## GLYMA_03G055500, Peptidase M24 domain-containing protein in Glycine max

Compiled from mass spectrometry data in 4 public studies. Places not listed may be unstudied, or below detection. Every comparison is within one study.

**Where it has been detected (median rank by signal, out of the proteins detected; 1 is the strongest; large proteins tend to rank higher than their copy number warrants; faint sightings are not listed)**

* root  #580 of 5500 (1 study)
* radicle  #480 of 3100 (1 study)
* alternative protein food  #700 of 4300 (1 study)
* leaf  #2000 of 7200 (1 study)